## NAMPT (Nicotinamide phosphoribosyltransferase) in Equus caballus

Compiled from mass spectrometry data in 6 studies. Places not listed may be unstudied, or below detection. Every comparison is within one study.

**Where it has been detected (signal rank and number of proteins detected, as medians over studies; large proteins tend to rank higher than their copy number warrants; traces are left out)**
  myofibroblasts; rank 550 of 3200 (1 study)
  right ventricle; rank 830 of 4600 (1 study)
  articular cartilage; rank 840 of 3000 (1 study)
  left ventricle; rank 1000 of 3600 (2 studies, 850 to 1200)
  right atrium; rank 1200 of 3900 (2 studies, 1000 to 1400)
  deep digital flexor tendon; rank 1500 of 3900 (1 study)
  superficial digital flexor tendon; rank 1600 of 4600 (1 study)
  common digital extensor tendon; rank 1600 of 3800 (1 study)
  left atrium; rank 1500 of 3100 (3 studies, 950 to 1700)